LOC107923108 Probable methyltransferase PMT26 in Gossypium hirsutum

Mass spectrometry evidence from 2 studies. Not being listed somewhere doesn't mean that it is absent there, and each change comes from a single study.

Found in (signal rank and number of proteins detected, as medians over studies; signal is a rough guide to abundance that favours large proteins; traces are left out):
- mature pollen; rank 250 of 4400 (1 study)
- pollen; rank 530 of 810 (1 study)
- pollen, tetrad stage; rank 1800 of 4400 (1 study)
- pollen, uninucleate microspore stage; rank 2100 of 4400 (1 study)
- pollen, binucleate microspore stage; rank 2300 of 4500 (1 study)
- anther; rank 2100 of 3100 (1 study)